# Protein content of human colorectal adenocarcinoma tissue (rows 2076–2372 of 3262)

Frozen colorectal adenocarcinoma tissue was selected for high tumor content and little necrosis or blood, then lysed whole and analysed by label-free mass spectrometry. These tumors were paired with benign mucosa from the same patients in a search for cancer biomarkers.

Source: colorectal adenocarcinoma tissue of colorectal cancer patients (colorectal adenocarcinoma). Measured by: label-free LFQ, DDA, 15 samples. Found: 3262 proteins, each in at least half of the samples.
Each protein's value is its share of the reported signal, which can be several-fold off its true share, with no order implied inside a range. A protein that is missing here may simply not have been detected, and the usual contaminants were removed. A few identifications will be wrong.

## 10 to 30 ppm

| gene | name |
| --- | --- |
| ABR | Active breakpoint cluster region-related protein |
| ACAP2 | Arf-GAP with coiled-coil, ANK repeat and PH domain-containing protein 2 |
| ACSF2 | Medium-chain acyl-CoA ligase ACSF2, mitochondrial |
| ACSL1 | Long-chain-fatty-acid--CoA ligase 1 |
| ACSL4 | Long-chain-fatty-acid--CoA ligase 4 |
| ACSS1 | Acetyl-coenzyme A synthetase 2-like, mitochondrial |
| ADAM10 | Disintegrin and metalloproteinase domain-containing protein 10 |
| AGFG1 | Arf-GAP domain and FG repeat-containing protein 1 |
| AGR3 | Anterior gradient protein 3 |
| AHCYL1 | S-adenosylhomocysteine hydrolase-like protein 1 |
| AKR1B10 | Aldo-keto reductase family 1 member B10 |
| ALCAM | CD166 antigen |
| ANK1 | Ankyrin-1 |
| AP1M1 | AP-1 complex subunit mu-1 |
| AP3M1 | AP-3 complex subunit mu-1 |
| APOD | Apolipoprotein D |
| APOL2 | Apolipoprotein L2 |
| AQR | RNA helicase aquarius |
| ARFGEF2 | Brefeldin A-inhibited guanine nucleotide-exchange protein 2 |
| ARHGEF2 | Rho guanine nucleotide exchange factor 2 |
| ATP13A1 | Endoplasmic reticulum transmembrane helix translocase |
| ATP6V1G1 | V-type proton ATPase subunit G 1 |
| ATXN2L | Ataxin-2-like protein |
| B7Z9B7 | cDNA FLJ54732, moderately similar to Sorbin and SH3 domain-containing protein 1 |
| BAG2 | BAG family molecular chaperone regulator 2 |
| BCKDHA | 2-oxoisovalerate dehydrogenase subunit alpha, mitochondrial |
| BCL2L13 | Bcl-2-like protein 13 |
| BOLA2 | BolA-like protein 2 |
| C1QB | Complement C1q subcomponent subunit B |
| C6 | Complement component C6 |
| C8G | Complement component C8 gamma chain |
| CANT1 | Soluble calcium-activated nucleotidase 1 |
| CAPN5 | Calpain-5 |
| CARMIL1 | F-actin-uncapping protein LRRC16A |
| CARS2 | Probable cysteine--tRNA ligase, mitochondrial |
| CASP7 | Caspase-7 |
| CAVIN3 | Caveolae-associated protein 3 |
| CBX1 | Chromobox protein homolog 1 |
| CCT6B | T-complex protein 1 subunit zeta-2 |
| CD99 | CD99 antigen |
| CDK1 | Cyclin-dependent kinase 1 |
| CDS2 | Phosphatidate cytidylyltransferase 2 |
| CEACAM1 | Cell adhesion molecule CEACAM1 |
| CELF1 | CUGBP Elav-like family member 1 |
| CHCHD2/CHCHD2P9 | Coiled-coil-helix-coiled-coil-helix domain-containing protein 2 |
| CHID1 | Chitinase domain-containing protein 1 |
| CISD2 | CDGSH iron-sulfur domain-containing protein 2 |
| CLIC2 | Chloride intracellular channel protein 2 |
| CLIP2 | CAP-Gly domain-containing linker protein 2 |
| CLNS1A | Methylosome subunit pICln |
| CLPP | ATP-dependent Clp protease proteolytic subunit, mitochondrial |
| CNBP | CCHC-type zinc finger nucleic acid binding protein |
| COG2 | Conserved oligomeric Golgi complex subunit 2 |
| COG3 | Conserved oligomeric Golgi complex subunit 3 |
| COL3A1 | Collagen alpha-1(III) chain |
| COPS6 | COP9 signalosome complex subunit 6 |
| COQ9 | Ubiquinone biosynthesis protein COQ9, mitochondrial |
| CRYZL1 | Quinone oxidoreductase-like protein 1 |
| CUL1 | Cullin-1 |
| CYBA | Cytochrome b-245 light chain |
| DAG1 | Dystroglycan 1 |
| DAP3 | Small ribosomal subunit protein mS29 |
| DCUN1D1 | DCN1-like protein 1 |
| DERA | Deoxyribose-phosphate aldolase |
| DHRS4 | Dehydrogenase/reductase SDR family member 4 |
| DIAPH2 | Protein diaphanous homolog 2 |
| DIS3 | Exosome complex exonuclease RRP44 |
| DLG1 | Disks large homolog 1 |
| DNAJC9 | DnaJ homolog subfamily C member 9 |
| DRG2 | Developmentally-regulated GTP-binding protein 2 |
| DYNLL2 | Dynein light chain 2, cytoplasmic |
| DYSF | Dysferlin |
| EBP | 3-beta-hydroxysteroid-Delta(8),Delta(7)-isomerase |
| EFEMP2 | EGF-containing fibulin-like extracellular matrix protein 2 |
| EFL1 | Elongation factor-like GTPase 1 |
| ENTPD5 | Nucleoside diphosphate phosphatase ENTPD5 |
| EPB41L3 | Band 4.1-like protein 3 |
| ERLIN1 | Erlin-1 |
| ERMP1 | Endoplasmic reticulum metallopeptidase 1 |
| EVI2B | Protein EVI2B |
| EXOC1 | Exocyst complex component 1 |
| F11R | Junctional adhesion molecule A |
| FADD | FAS-associated death domain protein |
| FAM3D | Protein FAM3D |
| FARP1 | FERM, ARHGEF and pleckstrin domain-containing protein 1 |
| FAU | Ubiquitin-like FUBI-ribosomal protein eS30 fusion protein |
| FCHO2 | F-BAR domain only protein 2 |
| FKBP11 | Peptidyl-prolyl cis-trans isomerase FKBP11 |
| FMNL1 | Formin-like protein 1 |
| FNDC3A | Fibronectin type-III domain-containing protein 3A |
| GALNT2 | Polypeptide N-acetylgalactosaminyltransferase 2 |
| GALNT7 | N-acetylgalactosaminyltransferase 7 |
| GDA | Guanine deaminase |
| GIT2 | ARF GTPase-activating protein GIT2 |
| GLYR1 | Cytokine-like nuclear factor N-PAC |
| GNA13 | Guanine nucleotide-binding protein subunit alpha-13 |
| GNS | N-acetylglucosamine-6-sulfatase |
| GOLIM4 | Golgi integral membrane protein 4 |
| GOLPH3 | Golgi phosphoprotein 3 |
| GPX4 | Phospholipid hydroperoxide glutathione peroxidase GPX4 |
| GSDMB | Gasdermin-B |
| GTF2F2 | General transcription factor IIF subunit 2 |
| GYS1 | Glycogen [starch] synthase, muscle |
| H1-2 | Histone H1.2 |
| HAT1 | Histone acetyltransferase type B catalytic subunit |
| HCCS | Holocytochrome c-type synthase |
| HEL-176 | Epididymis luminal protein 176 |
| HM13 | Signal peptide peptidase |
| HSPBP1 | Hsp70-binding protein 1 |
| IGF2BP3 | Insulin-like growth factor 2 mRNA-binding protein 3 |
| IGHV4-34/IGHV4-38-2 | Immunoglobulin heavy variable 4-34 |
| IRF2BP2 | Interferon regulatory factor 2-binding protein 2 |
| ISG15 | Ubiquitin-like protein ISG15 |
| ITGB5 | Integrin beta-5 |
| JPT2 | Jupiter microtubule associated homolog 2 |
| LARP1 | La-related protein 1 |
| LBP | Lipopolysaccharide-binding protein |
| LIN7C | Protein lin-7 homolog C |
| LIPA | Lysosomal acid lipase/cholesteryl ester hydrolase |
| LNPEP | Leucyl-cystinyl aminopeptidase |
| LPCAT2 | Lysophosphatidylcholine acyltransferase 2 |
| LRPAP1 | Alpha-2-macroglobulin receptor-associated protein |
| LRRC1 | Leucine-rich repeat-containing protein 1 |
| LSM3 | U6 snRNA-associated Sm-like protein LSm3 |
| LXN | Latexin |
| LYPLAL1 | Lysophospholipase-like protein 1 |
| LZIC | Protein LZIC |
| MAN2A1 | Alpha-mannosidase 2 |
| MAN2B1 | Lysosomal alpha-mannosidase |
| MBNL1 | Muscleblind-like protein 1 |
| MCM2 | DNA replication licensing factor MCM2 |
| MCM5 | DNA replication licensing factor MCM5 |
| METAP2 | Methionine aminopeptidase 2 |
| MFGE8 | Lactadherin |
| MIA3 | Transport and Golgi organization protein 1 homolog |
| MMP8 | Neutrophil collagenase |
| MMUT | Methylmalonyl-CoA mutase, mitochondrial |
| MRE11 | Double-strand break repair protein MRE11 |
| MRPL13 | Large ribosomal subunit protein uL13m |
| MRPL28 | Large ribosomal subunit protein bL28m |
| MRPL37 | Large ribosomal subunit protein mL37 |
| MRPL44 | Large ribosomal subunit protein mL44 |
| MRPL46 | Large ribosomal subunit protein mL46 |
| MRPL49 | Large ribosomal subunit protein mL49 |
| MSH2 | DNA mismatch repair protein Msh2 |
| MTA2 | Metastasis-associated protein MTA2 |
| MTX1 | Metaxin-1 |
| MVD | Diphosphomevalonate decarboxylase |
| MX1 | Interferon-induced GTP-binding protein Mx1 |
| MYCBP | c-Myc-binding protein |
| MYO5B | Unconventional myosin-Vb |
| NAGA | Alpha-N-acetylgalactosaminidase |
| NAXD | ATP-dependent (S)-NAD(P)H-hydrate dehydratase |
| NDRG3 | Protein NDRG3 |
| NDUFA12 | NADH dehydrogenase [ubiquinone] 1 alpha subcomplex subunit 12 |
| NDUFA4 | Cytochrome c oxidase subunit NDUFA4 |
| NDUFB1 | NADH dehydrogenase [ubiquinone] 1 beta subcomplex subunit 1 |
| NDUFB10 | NADH dehydrogenase [ubiquinone] 1 beta subcomplex subunit 10 |
| NDUFB4 | NADH dehydrogenase [ubiquinone] 1 beta subcomplex subunit 4 |
| NDUFB5 | NADH dehydrogenase [ubiquinone] 1 beta subcomplex subunit 5, mitochondrial |
| NDUFS4 | NADH dehydrogenase [ubiquinone] iron-sulfur protein 4, mitochondrial |
| NDUFS7 | NADH dehydrogenase [ubiquinone] iron-sulfur protein 7, mitochondrial |
| NDUFS8 | NADH dehydrogenase [ubiquinone] iron-sulfur protein 8, mitochondrial |
| NECAP2 | Adaptin ear-binding coat-associated protein 2 |
| NEDD8-MDP1 | Magnesium-dependent phosphatase 1 |
| NELFB | Negative elongation factor B |
| NFKB1 | Nuclear factor NF-kappa-B p105 subunit |
| NIF3L1 | NIF3-like protein 1 |
| NLN | Neurolysin, mitochondrial |
| NT5DC1 | 5'-nucleotidase domain-containing protein 1 |
| NTPCR | Cancer-related nucleoside-triphosphatase |
| NUBP1 | Cytosolic Fe-S cluster assembly factor NUBP1 |
| NUDT19 | Acyl-coenzyme A diphosphatase NUDT19 |
| NUP214 | Nuclear pore complex protein Nup214 |
| NUP50 | Nuclear pore complex protein Nup50 |
| NUP98 | Nuclear pore complex protein Nup98-Nup96 |
| OGA | Protein O-GlcNAcase |
| OPLAH | 5-oxoprolinase |
| OSGEP | tRNA N6-adenosine threonylcarbamoyltransferase |
| PARP14 | Protein mono-ADP-ribosyltransferase PARP14 |
| PARP9 | Protein mono-ADP-ribosyltransferase PARP9 |
| PAXX | Protein PAXX |
| PCBD1 | Pterin-4-alpha-carbinolamine dehydratase |
| PCOLCE | Procollagen C-endopeptidase enhancer 1 |
| PCYT1A | Choline-phosphate cytidylyltransferase A |
| PDCD10 | Programmed cell death protein 10 |
| PDHX | Pyruvate dehydrogenase protein X component, mitochondrial |
| PFDN2 | Prefoldin subunit 2 |
| PFN2 | Profilin-2 |
| PGM2L1 | Glucose 1,6-bisphosphate synthase |
| PGRMC2 | Membrane-associated progesterone receptor component 2 |
| PIN1 | Peptidyl-prolyl cis-trans isomerase NIMA-interacting 1 |
| PITHD1 | PITH domain-containing protein 1 |
| PNN | Pinin |
| POLR1C | DNA-directed RNA polymerases I and III subunit RPAC1 |
| POLR2C | DNA-directed RNA polymerase II subunit RPB3 |
| PPIH | Peptidyl-prolyl cis-trans isomerase H |
| PPM1A | Protein phosphatase 1A |
| PPME1 | Protein phosphatase methylesterase 1 |
| PPP2R5D | Serine/threonine-protein phosphatase 2A 56 kDa regulatory subunit delta isoform |
| PPP5C | Serine/threonine-protein phosphatase 5 |
| PPP6C | Serine/threonine-protein phosphatase 6 catalytic subunit |
| PPP6R1 | Serine/threonine-protein phosphatase 6 regulatory subunit 1 |
| PRCP | Lysosomal Pro-X carboxypeptidase |
| PREB | Guanine nucleotide-exchange factor SEC12 |
| PRP4K | Serine/threonine-protein kinase PRP4 homolog |
| PRPF40A | Pre-mRNA-processing factor 40 homolog A |
| PRPSAP1 | Phosphoribosyl pyrophosphate synthase-associated protein 1 |
| PRXL2A | Peroxiredoxin-like 2A |
| PRXL2B | Prostamide/prostaglandin F synthase |
| PSMD9 | 26S proteasome non-ATPase regulatory subunit 9 |
| PTCD3 | Small ribosomal subunit protein mS39 |
| PTER | N-acetyltaurine hydrolase |
| PTGFRN | Prostaglandin F2 receptor negative regulator |
| PTGR2 | Prostaglandin reductase 2 |
| PURB | Transcriptional regulator protein Pur-beta |
| PUS7 | Pseudouridylate synthase 7 homolog |
| PYCR2 | Pyrroline-5-carboxylate reductase 2 |
| PYURF | Protein preY, mitochondrial |
| Q9UL83 | Myosin-reactive immunoglobulin light chain variable region |
| RAB3GAP1 | Rab3 GTPase-activating protein catalytic subunit |
| RAB5B | Ras-related protein Rab-5B |
| RABGGTA | Geranylgeranyl transferase type-2 subunit alpha |
| RANBP3 | Ran-binding protein 3 |
| RAP1B/RAP1BL | Ras-related protein Rap-1b |
| RBBP9 | Serine hydrolase RBBP9 |
| RBM10 | RNA-binding protein 10 |
| RBM12 | RNA-binding protein 12 |
| RBM4 | RNA-binding protein 4 |
| REEP5 | Receptor expression-enhancing protein 5 |
| REG4 | Regenerating islet-derived protein 4 |
| RETSAT | All-trans-retinol 13,14-reductase |
| RIPK3 | Receptor-interacting serine/threonine-protein kinase 3 |
| RNPS1 | RNA-binding protein with serine-rich domain 1 |
| RPL24 | Large ribosomal subunit protein eL24 |
| RPL37A | Large ribosomal subunit protein eL43 |
| RPS24 | Small ribosomal subunit protein eS24 |
| RRP9 | U3 small nucleolar RNA-interacting protein 2 |
| SARNP | SAP domain-containing ribonucleoprotein |
| SART3 | Spliceosome associated factor 3, U4/U6 recycling protein |
| SCRIB | Protein scribble homolog |
| SCRN1 | Secernin-1 |
| SCRN2 | Secernin-2 |
| SCYL1 | N-terminal kinase-like protein |
| SEC24B | Protein transport protein Sec24B |
| SEL1L | Protein sel-1 homolog 1 |
| SF3B5 | Splicing factor 3B subunit 5 |
| SGPL1 | Sphingosine-1-phosphate lyase 1 |
| SGTA | Small glutamine-rich tetratricopeptide repeat-containing protein alpha |
| SH3BGRL2 | SH3 domain-binding glutamic acid-rich-like protein 2 |
| SH3BP1 | SH3 domain-binding protein 1 |
| SH3GLB2 | Endophilin-B2 |
| SH3PXD2B | SH3 and PX domain-containing protein 2B |
| SNTB2 | Beta-2-syntrophin |
| SNX3 | Sorting nexin-3 |
| SPCS2 | Signal peptidase complex subunit 2 |
| SPRYD4 | SPRY domain-containing protein 4 |
| SRPRA | Signal recognition particle receptor subunit alpha |
| SRSF11 | Serine/arginine-rich splicing factor 11 |
| ST14 | Suppressor of tumorigenicity 14 protein |
| SULT1B1 | Sulfotransferase 1B1 |
| SUPT5H | Transcription elongation factor SPT5 |
| SYNE2 | Nesprin-2 |
| TAF15 | TATA-binding protein-associated factor 2N |
| TBCD | Tubulin-specific chaperone D |
| TBL1XR1 | F-box-like/WD repeat-containing protein TBL1XR1 |
| TCEA1 | Transcription elongation factor A protein 1 |
| TCERG1 | Transcription elongation regulator 1 |
| THUMPD1 | THUMP domain-containing protein 1 |
| TIAL1 | Nucleolysin TIAR |
| TIMM50 | Mitochondrial import inner membrane translocase subunit TIM50 |
| TIMM8A | Mitochondrial import inner membrane translocase subunit Tim8 A |
| TMED5 | Transmembrane emp24 domain-containing protein 5 |
| TMEM126A | Transmembrane protein 126A |
| TMEM214 | Transmembrane protein 214 |
| TMX1 | Thioredoxin-related transmembrane protein 1 |
| TNFAIP8 | Tumor necrosis factor alpha-induced protein 8 |
| TOMM34 | Mitochondrial import receptor subunit TOM34 |
| TOP2B | DNA topoisomerase 2-beta |
| TPD52 | Tumor protein D52 |
| TPPP3 | Tubulin polymerization-promoting protein family member 3 |
| TRA2A | Transformer-2 protein homolog alpha |
| TRIM2 | Tripartite motif-containing protein 2 |
| TRIP10 | Cdc42-interacting protein 4 |
| TRMT112 | Multifunctional methyltransferase subunit TRM112-like protein |
| TTN | Titin |
| TXNRD2 | thioredoxin-disulfide reductase (NADPH) |
| UBTF | Nucleolar transcription factor 1 |
| UCHL5 | Ubiquitin carboxyl-terminal hydrolase isozyme L5 |
| USP10 | Ubiquitin carboxyl-terminal hydrolase 10 |
| UTP3 | Something about silencing protein 10 |
| VAPB | Vesicle-associated membrane protein-associated protein B/C |
| VWA3B | von Willebrand factor A domain-containing protein 3B |
| WASHC4 | WASH complex subunit 4 |
| WASHC5 | WASH complex subunit 5 |
| YARS2 | Tyrosine--tRNA ligase, mitochondrial |
| YBX1 | Y-box-binding protein 1 |